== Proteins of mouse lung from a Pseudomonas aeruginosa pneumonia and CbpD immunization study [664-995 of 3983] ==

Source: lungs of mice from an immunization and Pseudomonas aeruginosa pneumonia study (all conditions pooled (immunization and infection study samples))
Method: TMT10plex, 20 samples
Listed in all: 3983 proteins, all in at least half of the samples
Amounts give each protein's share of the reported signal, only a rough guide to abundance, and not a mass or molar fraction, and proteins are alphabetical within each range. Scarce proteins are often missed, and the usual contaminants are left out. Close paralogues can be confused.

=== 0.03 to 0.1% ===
Aars1 (Alanine--tRNA ligase, cytoplasmic)
Acaa1a (3-ketoacyl-CoA thiolase A, peroxisomal)
Acad10 (Acyl-CoA dehydrogenase family member 10)
Acadm (Medium-chain specific acyl-CoA dehydrogenase, mitochondrial)
Acadvl (Very long-chain specific acyl-CoA dehydrogenase, mitochondrial)
Acat2 (Acetyl-CoA acetyltransferase, cytosolic)
Aco1 (Cytoplasmic aconitate hydratase)
Acyp1 (Acylphosphatase-1)
Add1 (Alpha-adducin)
Agt (Angiotensinogen)
Akr1b8 (Aldose reductase-related protein 2)
Aldh6a1 (Methylmalonate-semialdehyde/malonate-semialdehyde dehydrogenase [acylating], mitochondrial)
Anxa4 (Annexin A4)
Ap2m1 (AP-2 complex subunit mu)
Apcs (Serum amyloid P-component)
Arpc3 (Actin-related protein 2/3 complex subunit 3)
As3mt (Arsenite methyltransferase)
Atg7 (Ubiquitin-like modifier-activating enzyme ATG7)
Atp1a1 (Sodium/potassium-transporting ATPase subunit alpha-1)
Atp2a2 (Sarcoplasmic/endoplasmic reticulum calcium ATPase 2)
Bgn (Biglycan)
C8b (Complement component C8 beta chain)
Cand1 (Cullin-associated NEDD8-dissociated protein 1)
Cav1 (Caveolin-1)
Cct3 (T-complex protein 1 subunit gamma)
Cfi (Complement factor I)
Chmp4b (Charged multivesicular body protein 4b)
Clta (Clathrin light chain A)
Coro7 (Coronin-7)
Cpq (Carboxypeptidase Q)
Crip2 (Cysteine-rich protein 2)
Csnk2a1 (Casein kinase II subunit alpha)
Cttn (Src substrate cortactin)
Dazap1 (DAZ-associated protein 1)
Dbi (Acyl-CoA-binding protein)
Decr1 (2,4-dienoyl-CoA reductase [(3E)-enoyl-CoA-producing], mitochondrial)
Dnajc3 (DnaJ homolog subfamily C member 3)
Dnajc8 (DnaJ homolog subfamily C member 8)
Dpep1 (Dipeptidase 1)
Ech1 (Delta(3,5)-Delta(2,4)-dienoyl-CoA isomerase, mitochondrial)
Echs1 (Enoyl-CoA hydratase, mitochondrial)
Eci1 (Enoyl-CoA delta isomerase 1, mitochondrial)
Eci2 (Enoyl-CoA delta isomerase 2)
Eftud2 (116 kDa U5 small nuclear ribonucleoprotein component)
Egfr (Epidermal growth factor receptor)
Eif2s2 (Eukaryotic translation initiation factor 2 subunit 2)
Eif2s3x/Eif2s3y (Eukaryotic translation initiation factor 2 subunit 3, X-linked)
Eif3l (Eukaryotic translation initiation factor 3 subunit L)
Eif4a3 (Eukaryotic initiation factor 4A-III)
Eif4b (Eukaryotic translation initiation factor 4B)
Eif4h (Eukaryotic translation initiation factor 4H)
Elob (Elongin-B)
Ephx1 (Epoxide hydrolase 1)
Eps15l1 (Epidermal growth factor receptor substrate 15-like 1)
Erp29 (Endoplasmic reticulum resident protein 29)
Erp44 (Endoplasmic reticulum resident protein 44)
Esyt1 (Extended synaptotagmin-1)
F12 (Coagulation factor XII)
F13a1 (Coagulation factor XIII A chain)
Fabp3 (Fatty acid-binding protein, heart)
Fahd1 (Oxaloacetate tautomerase FAHD1, mitochondrial)
Fhl1 (Four and a half LIM domains protein 1)
Fkbp4 (Peptidyl-prolyl cis-trans isomerase FKBP4)
Fnta (Protein farnesyltransferase/geranylgeranyltransferase type-1 subunit alpha)
Gbp2 (Guanylate-binding protein 2)
Gnai2 (Guanine nucleotide-binding protein G(i) subunit alpha-2)
Gpx3 (Glutathione peroxidase 3)
Gucy1a1 (Guanylate cyclase soluble subunit alpha-1)
Gusb (Beta-glucuronidase)
Gyg1 (Glycogenin-1)
Gys1 (Glycogen [starch] synthase, muscle)
Hadhb (Trifunctional enzyme subunit beta, mitochondrial)
Hebp1 (Heme-binding protein 1)
Hexa (Beta-hexosaminidase subunit alpha)
Hmbs (Porphobilinogen deaminase)
Hmgn5 (High mobility group nucleosome-binding domain-containing protein 5)
Hnrnpa0 (Heterogeneous nuclear ribonucleoprotein A0)
Hsd17b11 (Estradiol 17-beta-dehydrogenase 11)
Hspa1a/Hspa1b (Heat shock 70 kDa protein 1A)
Hspg2 (Basement membrane-specific heparan sulfate proteoglycan core protein)
Idi1 (Isopentenyl-diphosphate Delta-isomerase 1)
Igfals (Insulin-like growth factor-binding protein complex acid labile subunit)
Ighg1 (Ig gamma-1 chain C region, membrane-bound form)
Ighg2c (Ig gamma-2A chain C region secreted form)
Ilk (Scaffold protein ILK)
Impdh1 (Inosine-5'-monophosphate dehydrogenase 1)
Isyna1 (Inositol-3-phosphate synthase 1)
Itga1 (Integrin alpha-1)
Itgb2 (Integrin beta-2)
Lgals1 (Galectin-1)
Mapk1 (Mitogen-activated protein kinase 1)
Me2 (NAD-dependent malic enzyme, mitochondrial)
Myl4 (Myosin light chain 4)
Nap1l4 (Nucleosome assembly protein 1-like 4)
Naxd (ATP-dependent (S)-NAD(P)H-hydrate dehydratase)
Nherf2 (Na(+)/H(+) exchange regulatory cofactor NHE-RF2)
Nsf (Vesicle-fusing ATPase)
Nucb1 (Nucleobindin-1)
Nucb2 (Nucleobindin-2)
Nudc (Nuclear migration protein nudC)
Orm2 (Alpha-1-acid glycoprotein 2)
Pafah1b1 (Platelet-activating factor acetylhydrolase IB subunit beta)
Pafah1b2 (Platelet-activating factor acetylhydrolase IB subunit alpha2)
Paics (Bifunctional phosphoribosylaminoimidazole carboxylase/phosphoribosylaminoimidazole succinocarboxamide synthetase)
Pcca (Propionyl-CoA carboxylase alpha chain, mitochondrial)
Pdcd6ip (Programmed cell death 6-interacting protein)
Pecam1 (Platelet endothelial cell adhesion molecule)
Pgm5 (Phosphoglucomutase-like protein 5)
Pgp (Glycerol-3-phosphate phosphatase)
Phpt1 (14 kDa phosphohistidine phosphatase)
Pir (Pirin)
Pitpna (Phosphatidylinositol transfer protein alpha isoform)
Pnkp (Bifunctional polynucleotide phosphatase/kinase)
Poglut3 (Protein O-glucosyltransferase 3)
Pon1 (Serum paraoxonase/arylesterase 1)
Ppp2r2a (Serine/threonine-protein phosphatase 2A 55 kDa regulatory subunit B alpha isoform)
Prdx3 (Thioredoxin-dependent peroxide reductase, mitochondrial)
Prmt1 (Protein arginine N-methyltransferase 1)
Psma6 (Proteasome subunit alpha type-6)
Psmc5 (26S proteasome regulatory subunit 8)
Psmd11 (26S proteasome non-ATPase regulatory subunit 11)
Ptges3 (Prostaglandin E synthase 3)
Ptprc (Receptor-type tyrosine-protein phosphatase C)
QNG1 (Queuosine 5'-phosphate N-glycosylase/hydrolase)
Rab6a/Rab6b (Ras-related protein Rab-6A)
Rai14 (Ankycorbin)
Rbp1 (Retinol-binding protein 1)
Rhoc (Rho-related GTP-binding protein RhoC)
Rpl10a (Large ribosomal subunit protein uL1)
Rpl13 (Large ribosomal subunit protein eL13)
Rpl23a (Large ribosomal subunit protein uL23)
Rpl31 (Large ribosomal subunit protein eL31)
Rpl5 (Large ribosomal subunit protein uL18)
Rpl9 (Large ribosomal subunit protein uL6)
Rps13 (Small ribosomal subunit protein uS15)
Rps16 (Small ribosomal subunit protein uS9)
Rps19 (Small ribosomal subunit protein eS19)
Rps24 (Small ribosomal subunit protein eS24)
Rps6ka3 (Ribosomal protein S6 kinase alpha-3)
Rras (Ras-related protein R-Ras)
Ruvbl2 (RuvB-like 2)
Saa2 (Serum amyloid A-2 protein)
Septin9 (Septin-9)
Serbp1 (SERPINE1 mRNA-binding protein 1)
Serpina3m (Serine protease inhibitor A3M)
Sf3a1 (Splicing factor 3A subunit 1)
Skic8 (Superkiller complex protein 8)
Skp1 (S-phase kinase-associated protein 1)
Slc25a3 (Solute carrier family 25 member 3)
Snrnp200 (U5 small nuclear ribonucleoprotein 200 kDa helicase)
Spag9 (C-Jun-amino-terminal kinase-interacting protein 4)
Spr (Sepiapterin reductase)
Suclg1 (Succinate--CoA ligase [ADP/GDP-forming] subunit alpha, mitochondrial)
Suclg2 (Succinate--CoA ligase [GDP-forming] subunit beta, mitochondrial)
Svil (Supervillin)
Tgm2 (Protein-glutamine gamma-glutamyltransferase 2)
Tnnc2 (Troponin C, skeletal muscle)
Tpm2 (Tropomyosin beta chain)
Tst (Thiosulfate sulfurtransferase)
Tufm (Elongation factor Tu, mitochondrial)
Txnrd2 (Thioredoxin reductase 2, mitochondrial)
Uba3 (NEDD8-activating enzyme E1 catalytic subunit)
Ube2l3 (Ubiquitin-conjugating enzyme E2 L3)
Ube2n (Ubiquitin-conjugating enzyme E2 N)
Uqcrc2 (Cytochrome b-c1 complex subunit 2, mitochondrial)
Vdac1 (Non-selective voltage-gated ion channel VDAC1)

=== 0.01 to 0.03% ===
Acot7 (Cytosolic acyl coenzyme A thioester hydrolase)
Acot9/Acot10 (Acyl-coenzyme A thioesterase 9, mitochondrial)
Acox1 (Peroxisomal acyl-coenzyme A oxidase 1)
Acyp2 (Acylphosphatase-2)
Afdn (Afadin)
Ak2 (Adenylate kinase 2, mitochondrial)
Ak3 (GTP:AMP phosphotransferase AK3, mitochondrial)
Aldh1a7 (Aldehyde dehydrogenase, cytosolic 1)
Aldh1b1 (Aldehyde dehydrogenase X, mitochondrial)
Aldh4a1 (Delta-1-pyrroline-5-carboxylate dehydrogenase, mitochondrial)
Amy1 (Alpha-amylase 1)
Apoh (Beta-2-glycoprotein 1)
Aprt (Adenine phosphoribosyltransferase)
Arcn1 (Coatomer subunit delta)
Atp5pd (ATP synthase peripheral stalk subunit d, mitochondrial)
Atp6v1c1 (V-type proton ATPase subunit C 1)
C8g (Complement component C8 gamma chain)
Cab39 (Calcium-binding protein 39)
Capns1 (Calpain small subunit 1)
Capza1 (F-actin-capping protein subunit alpha-1)
Casp6 (Caspase-6)
Cdh1 (Cadherin-1)
Cdv3 (Protein CDV3)
Ckmt2 (Creatine kinase S-type, mitochondrial)
Clic3 (Chloride intracellular channel protein 3)
Cnn2 (Calponin-2)
Col14a1 (Collagen alpha-1(XIV) chain)
Cryl1 (Lambda-crystallin homolog)
Csnk2a2 (Casein kinase II subunit alpha')
Csrp1 (Cysteine and glycine-rich protein 1)
Ctps1 (CTP synthase 1)
Ctsb (Cathepsin B)
Ctsc (Dipeptidyl peptidase 1)
Cyfip1 (Cytoplasmic FMR1-interacting protein 1)
Ddi2 (Protein DDI1 homolog 2)
Des (Desmin)
Dhx15 (ATP-dependent RNA helicase DHX15)
Dpp4 (Dipeptidyl peptidase 4)
Eif3a (Eukaryotic translation initiation factor 3 subunit A)
Eif3b (Eukaryotic translation initiation factor 3 subunit B)
Eif3j2 (Eukaryotic translation initiation factor 3 subunit J-B)
Eml2 (Echinoderm microtubule-associated protein-like 2)
Fabp5 (Fatty acid-binding protein 5)
Farsb (Phenylalanine--tRNA ligase beta subunit)
Flnc (Filamin-C)
Ganc (Neutral alpha-glucosidase C)
Gatd3 (Glutamine amidotransferase-like class 1 domain-containing protein 3, mitochondrial)
Gimap4 (GTPase IMAP family member 4)
Glrx3 (Glutaredoxin-3)
Gmps (GMP synthase [glutamine-hydrolyzing])
Gnas (Guanine nucleotide-binding protein G(s) subunit alpha isoforms XLas)
Gns (N-acetylglucosamine-6-sulfatase)
Grhpr (Glyoxylate reductase/hydroxypyruvate reductase)
Gspt1/Gspt2 (Eukaryotic peptide chain release factor GTP-binding subunit ERF3A)
Gstm5 (Glutathione S-transferase Mu 5)
H1-1 (Histone H1.1)
Hcls1 (Hematopoietic lineage cell-specific protein)
Hibadh (3-hydroxyisobutyrate dehydrogenase, mitochondrial)
Hint2 (Adenosine 5'-monophosphoramidase HINT2)
Hk3 (Hexokinase-3)
Hmgb2 (High mobility group protein B2)
Hmgn2 (Non-histone chromosomal protein HMG-17)
Hpcal1 (Hippocalcin-like protein 1)
Hrg (Histidine-rich glycoprotein)
Hsd11b1 (11-beta-hydroxysteroid dehydrogenase 1)
Hsd17b10 (3-hydroxyacyl-CoA dehydrogenase type-2)
Hspe1 (10 kDa heat shock protein, mitochondrial)
Iars1 (Isoleucine--tRNA ligase, cytoplasmic)
Ifi35 (Interferon-induced 35 kDa protein homolog)
Igkv1-135 (Immunoglobulin kappa variable 1-135)
Iigp1 (Interferon-inducible GTPase 1)
Isoc1 (Isochorismatase domain-containing protein 1)
Itga3 (Integrin alpha-3)
Jup (Junction plakoglobin)
Kctd12 (BTB/POZ domain-containing protein KCTD12)
Lamp2 (Lysosome-associated membrane glycoprotein 2)
Lima1 (LIM domain and actin-binding protein 1)
Lrpap1 (Alpha-2-macroglobulin receptor-associated protein)
Lsp1 (Lymphocyte-specific protein 1)
Lyz2 (Lysozyme C-2)
Macroh2a1 (Core histone macro-H2A.1)
Mapk14 (Mitogen-activated protein kinase 14)
Marcks (Myristoylated alanine-rich C-kinase substrate)
Mcts1 (Malignant T-cell-amplified sequence 1)
Mtap (S-methyl-5'-thioadenosine phosphorylase)
Mtco2 (Cytochrome c oxidase subunit 2)
Nars1 (Asparagine--tRNA ligase, cytoplasmic)
Ncf2 (Neutrophil cytosol factor 2)
Nedd4 (E3 ubiquitin-protein ligase NEDD4)
Nes (Nestin)
Nherf1 (Na(+)/H(+) exchange regulatory cofactor NHE-RF1)
Nmt1 (Glycylpeptide N-tetradecanoyltransferase 1)
Numa1 (Nuclear mitotic apparatus protein 1)
P4ha1 (Prolyl 4-hydroxylase subunit alpha-1)
Pacsin2 (Protein kinase C and casein kinase substrate in neurons protein 2)
Parp3 (Protein mono-ADP-ribosyltransferase PARP3)
Parva (Alpha-parvin)
Pgrmc1 (Membrane-associated progesterone receptor component 1)
Plvap (Plasmalemma vesicle-associated protein)
Pmm2 (Phosphomannomutase 2)
Ppm1f (Protein phosphatase 1F)
Ppp1ca (Serine/threonine-protein phosphatase PP1-alpha catalytic subunit)
Ppp5c (Serine/threonine-protein phosphatase 5)
Prkcsh (Glucosidase 2 subunit beta)
Psmb6 (Proteasome subunit beta type-6)
Psmb7 (Proteasome subunit beta type-7)
Psmc2 (26S proteasome regulatory subunit 7)
Psmd12 (26S proteasome non-ATPase regulatory subunit 12)
Psmd2 (26S proteasome non-ATPase regulatory subunit 2)
Psmd5 (26S proteasome non-ATPase regulatory subunit 5)
Psme2 (Proteasome activator complex subunit 2)
Pura (Transcriptional activator protein Pur-alpha)
Pvalb (Parvalbumin alpha)
Pycard (Apoptosis-associated speck-like protein containing a CARD)
Rab2a (Ras-related protein Rab-2A)
Rad23a (UV excision repair protein RAD23 homolog A)
Ranbp1 (Ran-specific GTPase-activating protein)
Rars1 (Arginine--tRNA ligase, cytoplasmic)
Rbbp4 (Histone-binding protein RBBP4)
Rigi (Antiviral innate immune response receptor RIG-I)
Rnh1 (Ribonuclease inhibitor)
Rpl12 (Large ribosomal subunit protein uL11)
Rpl23 (Large ribosomal subunit protein uL14)
Rpl26 (Large ribosomal subunit protein uL24)
Rpl38 (Large ribosomal subunit protein eL38)
Rpn2 (Dolichyl-diphosphooligosaccharide--protein glycosyltransferase subunit 2)
Rps21 (Small ribosomal subunit protein eS21)
Rps6 (Small ribosomal subunit protein eS6)
Rps8 (Small ribosomal subunit protein eS8)
Rtcb (RNA-splicing ligase RtcB homolog)
S100a13 (Protein S100-A13)
Sbds (Ribosome maturation protein SBDS)
Scp2 (Sterol carrier protein 2)
Scrn3 (Secernin-3)
Sdhb (Succinate dehydrogenase [ubiquinone] iron-sulfur subunit, mitochondrial)
Sec31a (Protein transport protein Sec31A)
Serpinb9 (Leukocyte elastase inhibitor)
Serpinf1 (Pigment epithelium-derived factor)
Sfn (14-3-3 protein sigma)
Sh3bgrl (Adapter Sh3bgrl)
Slc3a2 (Amino acid transporter heavy chain SLC3A2)
Smc3 (Structural maintenance of chromosomes protein 3)
Snrpe (Small nuclear ribonucleoprotein E)
Snx5 (Sorting nexin-5)
Sod2 (Superoxide dismutase [Mn], mitochondrial)
Sord (Sorbitol dehydrogenase)
Srsf1 (Serine/arginine-rich splicing factor 1)
Stk24 (Serine/threonine-protein kinase 24)
Stmn1 (Stathmin)
Tgfbi (Transforming growth factor-beta-induced protein ig-h3)
Thumpd1 (THUMP domain-containing protein 1)
Tmod3 (Tropomodulin-3)
Tnnt2 (Troponin T, cardiac muscle)
Tppp (Tubulin polymerization-promoting protein)
Tra2b (Transformer-2 protein homolog beta)
Trim25 (E3 ubiquitin/ISG15 ligase TRIM25)
Ttll12 (Tubulin--tyrosine ligase-like protein 12)
Tubb5 (Tubulin beta-5 chain)
Uba7 (Ubiquitin-like modifier-activating enzyme 7)
Ubap2l (Ubiquitin-associated protein 2-like)
Usp14 (Ubiquitin carboxyl-terminal hydrolase 14)
Usp4 (Ubiquitin carboxyl-terminal hydrolase 4)
Vwf (von Willebrand factor)
Wasf2 (Actin-binding protein WASF2)
Washc2 (WASH complex subunit 2)
Zyx (Zyxin)